FI19713p1 (Tmf), Drosophila melanogaster [Q9W3V2]

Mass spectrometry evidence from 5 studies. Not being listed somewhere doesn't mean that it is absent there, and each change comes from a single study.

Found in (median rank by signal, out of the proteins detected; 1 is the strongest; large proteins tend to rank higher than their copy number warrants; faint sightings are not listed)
* prepupa | no. 2000 of 6900 (1 study)
* S2R+ cells | no. 2000 of 4200 (1 study)
* larva | no. 2200 of 5000 (1 study)
* testis | no. 2900 of 5700 (1 study)

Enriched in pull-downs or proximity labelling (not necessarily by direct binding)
* streptavidin pull-downs of biotinylated proteins from flies with pan-neuronal expression of TurboID-Rab2 | active TurboID-Rab2 Q65L vs inactive TurboID-Rab2 S20N | 4.4x (n=4)
* anti-GFP pull-downs from salivary glands of third instar Drosophila melanogaster larvae | MIM-Emerald pull-down vs yw control pull-down | 4.4x (n=4)